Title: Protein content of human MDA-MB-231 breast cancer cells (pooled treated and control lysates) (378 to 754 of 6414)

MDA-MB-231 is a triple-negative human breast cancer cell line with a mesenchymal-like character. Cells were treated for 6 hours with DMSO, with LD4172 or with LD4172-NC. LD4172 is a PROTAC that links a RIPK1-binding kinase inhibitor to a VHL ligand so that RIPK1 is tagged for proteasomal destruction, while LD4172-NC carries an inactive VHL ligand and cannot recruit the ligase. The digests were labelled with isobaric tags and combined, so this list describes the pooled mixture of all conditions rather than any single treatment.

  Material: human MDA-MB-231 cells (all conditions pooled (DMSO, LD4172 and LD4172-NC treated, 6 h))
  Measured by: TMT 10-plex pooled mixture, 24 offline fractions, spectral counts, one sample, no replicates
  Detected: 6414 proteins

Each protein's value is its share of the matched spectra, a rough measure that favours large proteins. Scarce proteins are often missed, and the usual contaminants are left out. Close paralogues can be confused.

378. Inosine-5'-monophosphate dehydrogenase 2 (IMPDH2) | 400 ppm
379. Glutamate dehydrogenase 1, mitochondrial (GLUD1) | 400 ppm
380. Gem-associated protein 5 (GEMIN5) | 400 ppm
381. Centromere-associated protein E (CENPE) | 400 ppm
382. X-ray repair cross-complementing protein 6 (XRCC6) | 400 ppm
383. Myosin phosphatase Rho-interacting protein (MPRIP) | 390 ppm
384. E3 ubiquitin-protein ligase BRE1B (RNF40) | 390 ppm
385. Glucose-6-phosphate 1-dehydrogenase (G6PD) | 390 ppm
386. Protein transport protein Sec31A (SEC31A) | 390 ppm
387. Serine/arginine-rich splicing factor 6 (SRSF6) | 390 ppm
388. Serine/threonine-protein kinase MRCK alpha (CDC42BPA) | 390 ppm
389. Glutathione S-transferase P (GSTP1) | 390 ppm
390. Proteasome adapter and scaffold protein ECM29 (ECPAS) | 390 ppm
391. Superoxide dismutase [Cu-Zn] (SOD1) | 390 ppm
392. ATP-dependent RNA helicase DHX30 (DHX30) | 390 ppm
393. Very long-chain specific acyl-CoA dehydrogenase, mitochondrial (ACADVL) | 390 ppm
394. Splicing factor 3B subunit 2 (SF3B2) | 390 ppm
395. GTPase-activating protein and VPS9 domain-containing protein 1 (GAPVD1) | 390 ppm
396. Exportin-5 (XPO5) | 390 ppm
397. Small ribosomal subunit protein RACK1 (RACK1) | 390 ppm
398. Nucleoside diphosphate kinase B (NME2) | 380 ppm
399. DnaJ homolog subfamily C member 7 (DNAJC7) | 380 ppm
400. RuvB-like 2 (RUVBL2) | 380 ppm
401. Eukaryotic translation initiation factor 2 subunit 2 (EIF2S2) | 380 ppm
402. Small ribosomal subunit protein uS13 (RPS18) | 380 ppm
403. Probable ATP-dependent RNA helicase DDX46 (DDX46) | 380 ppm
404. Reticulocalbin-1 (RCN1) | 380 ppm
405. Heterogeneous nuclear ribonucleoprotein R (HNRNPR) | 380 ppm
406. Elongation factor Tu, mitochondrial (TUFM) | 380 ppm
407. Heterogeneous nuclear ribonucleoproteins C1/C2 (HNRNPC) | 380 ppm
408. Fatty acid CoA ligase Acsl3 (ACSL3) | 380 ppm
409. Epidermal growth factor receptor kinase substrate 8-like protein 2 (EPS8L2) | 380 ppm
410. Histidine--tRNA ligase, cytoplasmic (HARS1) | 380 ppm
411. SWI/SNF-related matrix-associated actin-dependent regulator of chromatin subfamily A member 5 (SMARCA5) | 380 ppm
412. Proliferation-associated protein 2G4 (PA2G4) | 380 ppm
413. GRIP1-associated protein 1 (GRIPAP1) | 380 ppm
414. Telomere-associated protein RIF1 (RIF1) | 380 ppm
415. Large ribosomal subunit protein uL11 (RPL12) | 380 ppm
416. Trifunctional purine biosynthetic protein adenosine-3 (GART) | 380 ppm
417. AP-2 complex subunit beta (AP2B1) | 380 ppm
418. Inverted formin-2 (INF2) | 380 ppm
419. C-Jun-amino-terminal kinase-interacting protein 4 (SPAG9) | 380 ppm
420. Dynamin-binding protein (DNMBP) | 380 ppm
421. Protein unc-45 homolog A (UNC45A) | 380 ppm
422. Melanoma-associated antigen D2 (MAGED2) | 380 ppm
423. DNA replication licensing factor MCM6 (MCM6) | 380 ppm
424. Apoptotic chromatin condensation inducer in the nucleus (ACIN1) | 380 ppm
425. Ubiquitin carboxyl-terminal hydrolase 47 (USP47) | 380 ppm
426. Nipped-B-like protein (NIPBL) | 380 ppm
427. Sister chromatid cohesion protein PDS5 homolog A (PDS5A) | 360 ppm
428. Cytosol aminopeptidase (LAP3) | 360 ppm
429. ATP-binding cassette sub-family F member 2 (ABCF2) | 360 ppm
430. Aldo-keto reductase family 1 member B1 (AKR1B1) | 360 ppm
431. Nucleosome assembly protein 1-like 1 (NAP1L1) | 360 ppm
432. Remodeling and spacing factor 1 (RSF1) | 360 ppm
433. Septin-9 (SEPTIN9) | 360 ppm
434. Microtubule-associated protein RP/EB family member 1 (MAPRE1) | 360 ppm
435. Small ribosomal subunit protein uS4 (RPS9) | 360 ppm
436. Hexokinase-2 (HK2) | 360 ppm
437. E3 ubiquitin-protein ligase BRE1A (RNF20) | 360 ppm
438. Dipeptidyl peptidase 3 (DPP3) | 360 ppm
439. 4-trimethylaminobutyraldehyde dehydrogenase (ALDH9A1) | 360 ppm
440. Talin-2 (TLN2) | 360 ppm
441. Probable ATP-dependent RNA helicase DDX5 (DDX5) | 360 ppm
442. Eukaryotic translation initiation factor 4H (EIF4H) | 360 ppm
443. Leukotriene A-4 hydrolase (LTA4H) | 360 ppm
444. 26S proteasome non-ATPase regulatory subunit 12 (PSMD12) | 360 ppm
445. Spliceosome RNA helicase DDX39B (DDX39B) | 360 ppm
446. Probable ATP-dependent RNA helicase DDX6 (DDX6) | 360 ppm
447. 26S proteasome regulatory subunit 10B (PSMC6) | 360 ppm
448. Anillin (ANLN) | 360 ppm
449. Zinc finger protein 185 (ZNF185) | 360 ppm
450. HLA class I histocompatibility antigen, B alpha chain (HLA-B) | 360 ppm
451. Nuclear pore complex protein Nup205 (NUP205) | 360 ppm
452. Cysteine--tRNA ligase, cytoplasmic (CARS1) | 360 ppm
453. Eukaryotic translation initiation factor 3 subunit E (EIF3E) | 360 ppm
454. Catenin delta-1 (CTNND1) | 360 ppm
455. Coatomer subunit beta (COPB1) | 360 ppm
456. ADP/ATP translocase 2 (SLC25A5) | 360 ppm
457. U1 small nuclear ribonucleoprotein 70 kDa (SNRNP70) | 360 ppm
458. Vesicle-fusing ATPase (NSF) | 360 ppm
459. Dual E2 ubiquitin-conjugating enzyme/E3 ubiquitin-protein ligase BIRC6 (BIRC6) | 360 ppm
460. Protein ELYS (AHCTF1) | 360 ppm
461. Centrosome-associated protein CEP250 (CEP250) | 360 ppm
462. Glycerol-3-phosphate dehydrogenase, mitochondrial (GPD2) | 360 ppm
463. 1-phosphatidylinositol 4,5-bisphosphate phosphodiesterase gamma-1 (PLCG1) | 350 ppm
464. Tyrosine--tRNA ligase, cytoplasmic (YARS1) | 350 ppm
465. La-related protein 1 (LARP1) | 350 ppm
466. Small ribosomal subunit protein eS19 (RPS19) | 350 ppm
467. ATP-dependent RNA helicase DHX29 (DHX29) | 350 ppm
468. Cdc42-interacting protein 4 (TRIP10) | 350 ppm
469. Dynamin-like GTPase OPA1, mitochondrial (OPA1) | 350 ppm
470. Synemin (SYNM) | 350 ppm
471. DNA replication licensing factor MCM5 (MCM5) | 350 ppm
472. Metastasis-associated protein MTA2 (MTA2) | 350 ppm
473. Bcl-2-associated transcription factor 1 (BCLAF1) | 350 ppm
474. Large ribosomal subunit protein uL2 (RPL8) | 350 ppm
475. Kinesin-like protein KIF1B (KIF1B) | 350 ppm
476. Golgi apparatus protein 1 (GLG1) | 350 ppm
477. Glycine--tRNA ligase (GARS1) | 350 ppm
478. Brefeldin A-inhibited guanine nucleotide-exchange protein 2 (ARFGEF2) | 350 ppm
479. Large ribosomal subunit protein uL1 (RPL10A) | 350 ppm
480. AP-2 complex subunit alpha-1 (AP2A1) | 350 ppm
481. RNA-binding protein FXR2 (FXR2) | 350 ppm
482. Constitutive coactivator of peroxisome proliferator-activated receptor gamma (FAM120B) | 350 ppm
483. Ubiquitin carboxyl-terminal hydrolase 40 (USP40) | 350 ppm
484. EH domain-containing protein 1 (EHD1) | 350 ppm
485. Kinesin-like protein KIF13B (KIF13B) | 350 ppm
486. Pleckstrin homology-like domain family B member 2 (PHLDB2) | 350 ppm
487. Double-stranded RNA-specific adenosine deaminase (ADAR) | 350 ppm
488. 17S U2 SnRNP complex component HTATSF1 (HTATSF1) | 350 ppm
489. Protein bicaudal D homolog 2 (BICD2) | 350 ppm
490. 1-phosphatidylinositol 4,5-bisphosphate phosphodiesterase beta-3 (PLCB3) | 350 ppm
491. Proteasome subunit alpha type-6 (PSMA6) | 350 ppm
492. Heterogeneous nuclear ribonucleoprotein D0 (HNRNPD) | 350 ppm
493. Laminin subunit gamma-1 (LAMC1) | 350 ppm
494. Histone H1.4 (H1-4) | 350 ppm
495. Small ribosomal subunit protein uS5 (RPS2) | 350 ppm
496. 26S proteasome non-ATPase regulatory subunit 1 (PSMD1) | 350 ppm
497. Girdin (CCDC88A) | 340 ppm
498. Pinin (PNN) | 340 ppm
499. Isocitrate dehydrogenase [NADP] cytoplasmic (IDH1) | 340 ppm
500. Huntingtin-interacting protein 1-related protein (HIP1R) | 340 ppm
501. Signal recognition particle subunit SRP72 (SRP72) | 340 ppm
502. FYVE and coiled-coil domain-containing protein 1 (FYCO1) | 340 ppm
503. NSFL1 cofactor p47 (NSFL1C) | 340 ppm
504. Patatin-like phospholipase domain-containing protein 6 (PNPLA6) | 340 ppm
505. Transforming acidic coiled-coil-containing protein 1 (TACC1) | 340 ppm
506. Cathepsin D (CTSD) | 340 ppm
507. Torsin-1A-interacting protein 1 (TOR1AIP1) | 340 ppm
508. Glutathione synthetase (GSS) | 340 ppm
509. Plexin-B2 (PLXNB2) | 340 ppm
510. RUN and FYVE domain-containing protein 1 (RUFY1) | 340 ppm
511. Eukaryotic translation initiation factor 5A-1 (EIF5A) | 340 ppm
512. Ubiquitin-conjugating enzyme E2 variant 1 (UBE2V1) | 340 ppm
513. Kinesin-like protein KIF14 (KIF14) | 340 ppm
514. 3'-5' exoribonuclease HELZ2 (HELZ2) | 340 ppm
515. Mitochondrial proton/calcium exchanger protein (LETM1) | 340 ppm
516. Insulin-degrading enzyme (IDE) | 340 ppm
517. Caldesmon (CALD1) | 340 ppm
518. Large ribosomal subunit protein eL6 (RPL6) | 340 ppm
519. Eukaryotic initiation factor 4A-III (EIF4A3) | 340 ppm
520. Splicing factor 3B subunit 1 (SF3B1) | 340 ppm
521. Receptor-type tyrosine-protein phosphatase F (PTPRF) | 340 ppm
522. DNA mismatch repair protein Msh6 (MSH6) | 340 ppm
523. RNA-binding protein 6 (RBM6) | 340 ppm
524. Far upstream element-binding protein 3 (FUBP3) | 340 ppm
525. Serpin B9 (SERPINB9) | 340 ppm
526. Constitutive coactivator of PPAR-gamma-like protein 1 (FAM120A) | 340 ppm
527. Integrin alpha-2 (ITGA2) | 340 ppm
528. ELKS/Rab6-interacting/CAST family member 1 (ERC1) | 330 ppm
529. SWI/SNF complex subunit SMARCC2 (SMARCC2) | 330 ppm
530. Protein PML (PML) | 330 ppm
531. Integrin alpha-V (ITGAV) | 330 ppm
532. Nuclear receptor corepressor 1 (NCOR1) | 330 ppm
533. Amyloid beta precursor like protein 2 (APLP2) | 330 ppm
534. Proliferating cell nuclear antigen (PCNA) | 330 ppm
535. NBAS subunit of NRZ tethering complex (NBAS) | 330 ppm
536. Activator of 90 kDa heat shock protein ATPase homolog 1 (AHSA1) | 330 ppm
537. Large ribosomal subunit protein eL8 (RPL7A) | 330 ppm
538. Myomegalin (PDE4DIP) | 330 ppm
539. Heat shock protein 75 kDa, mitochondrial (TRAP1) | 330 ppm
540. Mitochondrial adenyl nucleotide antiporter SLC25A24 (SLC25A24) | 330 ppm
541. RNA-binding protein 14 (RBM14) | 330 ppm
542. RNA cytosine C(5)-methyltransferase NSUN2 (NSUN2) | 330 ppm
543. Nuclear factor NF-kappa-B p100 subunit (NFKB2) | 330 ppm
544. Zinc finger RNA-binding protein (ZFR) | 330 ppm
545. DNA replication licensing factor MCM2 (MCM2) | 330 ppm
546. 2',3'-cyclic-nucleotide 3'-phosphodiesterase (CNP) | 330 ppm
547. DNA-directed RNA polymerase I subunit RPA1 (POLR1A) | 330 ppm
548. 14-3-3 protein beta/alpha (YWHAB) | 330 ppm
549. Actin-related protein 2 (ACTR2) | 330 ppm
550. RNA-binding protein 25 (RBM25) | 330 ppm
551. Nuclear pore complex protein Nup98-Nup96 (NUP98) | 330 ppm
552. Heterogeneous nuclear ribonucleoprotein U-like protein 2 (HNRNPUL2) | 330 ppm
553. Oxysterol-binding protein-related protein 3 (OSBPL3) | 330 ppm
554. Actin-related protein 3 (ACTR3) | 330 ppm
555. Prohibitin 1 (PHB1) | 330 ppm
556. Golgi-specific brefeldin A-resistance guanine nucleotide exchange factor 1 (GBF1) | 330 ppm
557. Malate dehydrogenase, cytoplasmic (MDH1) | 330 ppm
558. Chromodomain-helicase-DNA-binding protein 1 (CHD1) | 330 ppm
559. TATA-binding protein-associated factor 2N (TAF15) | 330 ppm
560. 5'-nucleotidase (NT5E) | 330 ppm
561. NF-kappa-B-repressing factor (NKRF) | 330 ppm
562. Death-inducer obliterator 1 (DIDO1) | 320 ppm
563. Calponin-3 (CNN3) | 320 ppm
564. Mini-chromosome maintenance complex-binding protein (MCMBP) | 320 ppm
565. Dedicator of cytokinesis protein 9 (DOCK9) | 320 ppm
566. Adipocyte plasma membrane-associated protein (APMAP) | 320 ppm
567. Stomatin-like protein 2, mitochondrial (STOML2) | 320 ppm
568. Nucleolar protein 14 (NOP14) | 320 ppm
569. Protocadherin Fat 1 (FAT1) | 320 ppm
570. Disintegrin and metalloproteinase domain-containing protein 10 (ADAM10) | 320 ppm
571. GRIP and coiled-coil domain-containing protein 2 (GCC2) | 320 ppm
572. Leucine-rich repeat flightless-interacting protein 1 (LRRFIP1) | 320 ppm
573. Thioredoxin-dependent peroxide reductase, mitochondrial (PRDX3) | 320 ppm
574. Mediator of DNA damage checkpoint protein 1 (MDC1) | 320 ppm
575. Prefoldin subunit 3 (VBP1) | 320 ppm
576. Epidermal growth factor receptor (EGFR) | 320 ppm
577. Golgi integral membrane protein 4 (GOLIM4) | 320 ppm
578. RRP12-like protein (RRP12) | 320 ppm
579. Probable ATP-dependent RNA helicase DDX23 (DDX23) | 320 ppm
580. Bifunctional phosphoribosylaminoimidazole carboxylase/phosphoribosylaminoimidazole succinocarboxamide synthetase (PAICS) | 320 ppm
581. Rho guanine nucleotide exchange factor 12 (ARHGEF12) | 320 ppm
582. Glycogen debranching enzyme (AGL) | 320 ppm
583. Protein diaphanous homolog 1 (DIAPH1) | 320 ppm
584. Obg-like ATPase 1 (OLA1) | 320 ppm
585. DNA replication licensing factor MCM7 (MCM7) | 320 ppm
586. Arginine--tRNA ligase, cytoplasmic (RARS1) | 320 ppm
587. Delta-1-pyrroline-5-carboxylate synthase (ALDH18A1) | 320 ppm
588. ATP-dependent RNA helicase DDX42 (DDX42) | 320 ppm
589. Erbin (ERBIN) | 320 ppm
590. Heat shock protein 105 kDa (HSPH1) | 320 ppm
591. Nucleobindin-1 (NUCB1) | 320 ppm
592. ATP-dependent RNA helicase DDX1 (DDX1) | 320 ppm
593. HEAT repeat-containing protein 1 (HEATR1) | 320 ppm
594. Serine/threonine-protein kinase WNK1 (WNK1) | 320 ppm
595. U4/U6.U5 tri-snRNP-associated protein 1 (SART1) | 320 ppm
596. Aspartate aminotransferase, mitochondrial (GOT2) | 310 ppm
597. Lysine--tRNA ligase (KARS1) | 310 ppm
598. Prothymosin alpha (PTMA) | 310 ppm
599. Neural cell adhesion molecule L1 (L1CAM) | 310 ppm
600. Protein disulfide-isomerase A6 (PDIA6) | 310 ppm
601. Aconitate hydratase, mitochondrial (ACO2) | 310 ppm
602. Proteasome subunit beta type-1 (PSMB1) | 310 ppm
603. Smoothelin (SMTN) | 310 ppm
604. Myb-binding protein 1A (MYBBP1A) | 310 ppm
605. Annexin A11 (ANXA11) | 310 ppm
606. Polyadenylate-binding protein 4 (PABPC4) | 310 ppm
607. Gelsolin (GSN) | 310 ppm
608. Large ribosomal subunit protein eL13 (RPL13) | 310 ppm
609. Citron Rho-interacting kinase (CIT) | 310 ppm
610. Cleavage and polyadenylation specificity factor subunit 1 (CPSF1) | 310 ppm
611. Septin-2 (SEPTIN2) | 310 ppm
612. Coiled-coil and C2 domain-containing protein 1A (CC2D1A) | 310 ppm
613. Protein scribble homolog (SCRIB) | 310 ppm
614. Serine/threonine-protein kinase mTOR (MTOR) | 310 ppm
615. Microtubule cross-linking factor 1 (MTCL1) | 310 ppm
616. Band 4.1-like protein 2 (EPB41L2) | 310 ppm
617. SUMO-activating enzyme subunit 2 (UBA2) | 310 ppm
618. Enhancer of mRNA-decapping protein 4 (EDC4) | 310 ppm
619. Small subunit processome component 20 homolog (UTP20) | 310 ppm
620. Large proline-rich protein BAG6 (BAG6) | 310 ppm
621. 116 kDa U5 small nuclear ribonucleoprotein component (EFTUD2) | 310 ppm
622. Transformer-2 protein homolog beta (TRA2B) | 310 ppm
623. SAFB-like transcription modulator (SLTM) | 310 ppm
624. DNA mismatch repair protein Msh2 (MSH2) | 310 ppm
625. UDP-glucose:glycoprotein glucosyltransferase 1 (UGGT1) | 310 ppm
626. Eukaryotic translation initiation factor 4 gamma 2 (EIF4G2) | 310 ppm
627. Exportin-7 (XPO7) | 310 ppm
628. Regulator of nonsense transcripts 1 (UPF1) | 310 ppm
629. Melanotransferrin (MELTF) | 300 ppm
630. (E3-independent) E2 ubiquitin-conjugating enzyme (UBE2O) | 300 ppm
631. Presequence protease, mitochondrial (PITRM1) | 300 ppm
632. Tyrosine-protein phosphatase non-receptor type 11 (PTPN11) | 300 ppm
633. Histone-lysine N-methyltransferase 2A (KMT2A) | 300 ppm
634. Phospholipase A-2-activating protein (PLAA) | 300 ppm
635. Nuclear pore complex protein Nup153 (NUP153) | 300 ppm
636. Dihydrolipoyl dehydrogenase, mitochondrial (DLD) | 300 ppm
637. Coronin-1C (CORO1C) | 300 ppm
638. Coiled-coil domain-containing protein 6 (CCDC6) | 300 ppm
639. 26S proteasome regulatory subunit 6A (PSMC3) | 300 ppm
640. SUN domain-containing protein 1 (SUN1) | 300 ppm
641. Endoribonuclease Dicer (DICER1) | 300 ppm
642. Actin-histidine N-methyltransferase (SETD3) | 300 ppm
643. Nucleosome-remodeling factor subunit BPTF (BPTF) | 300 ppm
644. Intercellular adhesion molecule 1 (ICAM1) | 300 ppm
645. Homeobox protein cut-like 1 (CUX1) | 300 ppm
646. Prolyl 4-hydroxylase subunit alpha-1 (P4HA1) | 300 ppm
647. Glutamine--tRNA ligase (QARS1) | 300 ppm
648. Rab GTPase-activating protein 1 (RABGAP1) | 300 ppm
649. Glutaminase kidney isoform, mitochondrial (GLS) | 300 ppm
650. THO complex subunit 2 (THOC2) | 300 ppm
651. Golgin subfamily A member 2 (GOLGA2) | 300 ppm
652. General transcription factor II-I (GTF2I) | 300 ppm
653. DNA-directed RNA polymerase II subunit RPB2 (POLR2B) | 300 ppm
654. Plasma membrane calcium-transporting ATPase 1 (ATP2B1) | 300 ppm
655. Amino acid transporter heavy chain SLC3A2 (SLC3A2) | 300 ppm
656. Nuclear pore complex protein Nup155 (NUP155) | 300 ppm
657. Tyrosine-protein phosphatase non-receptor type 1 (PTPN1) | 300 ppm
658. Kinetochore protein NDC80 homolog (NDC80) | 300 ppm
659. Putative RNA-binding protein Luc7-like 2 (LUC7L2) | 300 ppm
660. Cell migration-inducing and hyaluronan-binding protein (CEMIP) | 300 ppm
661. Cullin-2 (CUL2) | 300 ppm
662. Nexilin (NEXN) | 300 ppm
663. 26S proteasome regulatory subunit 4 (PSMC1) | 300 ppm
664. Protein PRRC2A (PRRC2A) | 300 ppm
665. Non-selective voltage-gated ion channel VDAC2 (VDAC2) | 300 ppm
666. Small ribosomal subunit protein eS25 (RPS25) | 300 ppm
667. Multidrug resistance-associated protein 1 (ABCC1) | 300 ppm
668. Tryptophan--tRNA ligase, cytoplasmic (WARS1) | 300 ppm
669. Cell cycle and apoptosis regulator protein 2 (CCAR2) | 300 ppm
670. WD repeat-containing protein 44 (WDR44) | 300 ppm
671. ATP-binding cassette sub-family F member 3 (ABCF3) | 300 ppm
672. AMP deaminase 2 (AMPD2) | 300 ppm
673. Ribonucleoside-diphosphate reductase large subunit (RRM1) | 300 ppm
674. Rho GTPase-activating protein 29 (ARHGAP29) | 300 ppm
675. E3 ubiquitin-protein ligase HERC2 (HERC2) | 300 ppm
676. Ribosome quality control complex subunit NEMF (NEMF) | 300 ppm
677. Inorganic pyrophosphatase (PPA1) | 300 ppm
678. Hsp90 co-chaperone Cdc37 (CDC37) | 300 ppm
679. Protein DOP1B (DOP1B) | 300 ppm
680. Small ribosomal subunit protein uS8 (RPS15A) | 300 ppm
681. Plastin-2 (LCP1) | 300 ppm
682. Exportin-1 (XPO1) | 290 ppm
683. Guanine nucleotide-binding protein G(s) subunit alpha isoforms short (GNAS) | 290 ppm
684. Succinate--CoA ligase [GDP-forming] subunit beta, mitochondrial (SUCLG2) | 290 ppm
685. RNA-binding protein 12 (RBM12) | 290 ppm
686. Splicing factor 3A subunit 1 (SF3A1) | 290 ppm
687. Nardilysin (NRDC) | 290 ppm
688. 14-3-3 protein eta (YWHAH) | 290 ppm
689. Leukocyte elastase inhibitor (SERPINB1) | 290 ppm
690. V-type proton ATPase catalytic subunit A (ATP6V1A) | 290 ppm
691. Serpin H1 (SERPINH1) | 290 ppm
692. 26S proteasome non-ATPase regulatory subunit 4 (PSMD4) | 290 ppm
693. B-cell receptor-associated protein 31 (BCAP31) | 290 ppm
694. SERPINE1 mRNA-binding protein 1 (SERBP1) | 290 ppm
695. Putative lipid scramblase CLPTM1 (CLPTM1) | 290 ppm
696. Small ribosomal subunit protein uS2 (RPSA) | 290 ppm
697. ADP-ribosylhydrolase ARH3 (ADPRS) | 290 ppm
698. Desmoglein-2 (DSG2) | 290 ppm
699. Hepatoma-derived growth factor (HDGF) | 290 ppm
700. Proteasome activator complex subunit 1 (PSME1) | 290 ppm
701. Ran GTPase-activating protein 1 (RANGAP1) | 290 ppm
702. Ubiquitin-conjugating enzyme E2 N (UBE2N) | 290 ppm
703. Serine/arginine-rich splicing factor 9 (SRSF9) | 290 ppm
704. T-complex protein 1 subunit zeta (CCT6A) | 290 ppm
705. Multifunctional procollagen lysine hydroxylase and glycosyltransferase LH3 (PLOD3) | 290 ppm
706. Beta-enolase (ENO3) | 290 ppm
707. 26S proteasome non-ATPase regulatory subunit 6 (PSMD6) | 290 ppm
708. Transcription elongation regulator 1 (TCERG1) | 290 ppm
709. Pleckstrin homology domain-containing family A member 5 (PLEKHA5) | 290 ppm
710. Serine/threonine-protein kinase N2 (PKN2) | 290 ppm
711. E3 ubiquitin-protein ligase UHRF1 (UHRF1) | 290 ppm
712. Alpha-taxilin (TXLNA) | 290 ppm
713. AP-3 complex subunit beta-1 (AP3B1) | 290 ppm
714. Spliceosome associated factor 3, U4/U6 recycling protein (SART3) | 290 ppm
715. Melanoma inhibitory activity protein 2 (MIA2) | 290 ppm
716. Ubiquitin carboxyl-terminal hydrolase 7 (USP7) | 290 ppm
717. Rho guanine nucleotide exchange factor 28 (ARHGEF28) | 290 ppm
718. ATPase family AAA domain-containing protein 2 (ATAD2) | 290 ppm
719. CLIP-associating protein 2 (CLASP2) | 290 ppm
720. Exosome complex component 10 (EXOSC10) | 290 ppm
721. Eukaryotic translation initiation factor 5B (EIF5B) | 290 ppm
722. Mitotic checkpoint serine/threonine-protein kinase BUB1 beta (BUB1B) | 290 ppm
723. Pleckstrin homology-like domain family B member 1 (PHLDB1) | 290 ppm
724. Sarcolemmal membrane-associated protein (SLMAP) | 290 ppm
725. Protein SCAF11 (SCAF11) | 290 ppm
726. Activity-dependent neuroprotector homeobox protein (ADNP) | 290 ppm
727. RNA cytidine acetyltransferase (NAT10) | 290 ppm
728. Host cell factor 1 (HCFC1) | 290 ppm
729. Tyrosine-protein kinase BAZ1B (BAZ1B) | 290 ppm
730. PALM2-AKAP2 fusion protein (PALM2AKAP2) | 290 ppm
731. WD repeat and HMG-box DNA-binding protein 1 (WDHD1) | 290 ppm
732. Formin-like protein 1 (FMNL1) | 290 ppm
733. Integrin alpha-6 (ITGA6) | 290 ppm
734. Envoplakin (EVPL) | 290 ppm
735. Microtubule cross-linking factor 2 (MTCL2) | 290 ppm
736. Cullin-3 (CUL3) | 290 ppm
737. TATA-binding protein-associated factor 172 (BTAF1) | 290 ppm
738. Condensin complex subunit 1 (NCAPD2) | 290 ppm
739. Symplekin (SYMPK) | 290 ppm
740. Mitotic spindle assembly checkpoint protein MAD1 (MAD1L1) | 290 ppm
741. Kinesin light chain 1 (KLC1) | 290 ppm
742. Heterogeneous nuclear ribonucleoprotein A3 (HNRNPA3) | 290 ppm
743. Cytoplasmic dynein 1 intermediate chain 2 (DYNC1I2) | 290 ppm
744. Protein phosphatase 1 regulatory subunit 7 (PPP1R7) | 290 ppm
745. Ubiquitin-like modifier-activating enzyme 6 (UBA6) | 280 ppm
746. ELAV-like protein 1 (ELAVL1) | 280 ppm
747. BAG family molecular chaperone regulator 2 (BAG2) | 280 ppm
748. Long-chain-fatty-acid--CoA ligase 4 (ACSL4) | 280 ppm
749. Ubiquitin-associated protein 2-like (UBAP2L) | 280 ppm
750. Signal transducer and activator of transcription 1-alpha/beta (STAT1) | 280 ppm
751. Phosphopentomutase (PGM2) | 280 ppm
752. Rab3 GTPase-activating protein catalytic subunit (RAB3GAP1) | 280 ppm
753. Antiviral innate immune response effector IFIT1 (IFIT1) | 280 ppm
754. Complement decay-accelerating factor (CD55) | 280 ppm